**AME1 – Inner kinetochore subunit AME1 in Saccharomyces cerevisiae**

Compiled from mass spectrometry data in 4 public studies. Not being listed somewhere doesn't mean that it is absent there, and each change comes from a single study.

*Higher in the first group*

oleate vs glucose as carbon source, in whole cells of Saccharomyces cerevisiae strain BY4741: 2.4x (n=4)

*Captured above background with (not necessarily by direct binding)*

Sgo1-FLAG pull-down vs untagged control, in anti-FLAG pull-downs of Sgo1-6His-3FLAG from benomyl-arrested Saccharomyces cerevisiae cells vs anti-FLAG pull-downs of untagged Sgo1 from benomyl-arrested Saccharomyces cerevisiae cells: 7.1x (n=5)

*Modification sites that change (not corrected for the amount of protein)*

S101 phosphorylation (P38313): 8 days of starvation vs exponential growth, both untreated, in Saccharomyces cerevisiae cells grown in SD medium: 2.1x lower (n=3)
S101 phosphorylation (P38313): starvation vs exponential growth, in Saccharomyces cerevisiae BY4741 cells: 2.4x lower (n=2)
S41 phosphorylation (P38313): starvation vs exponential growth, in Saccharomyces cerevisiae BY4741 cells: 3.8x lower (n=2)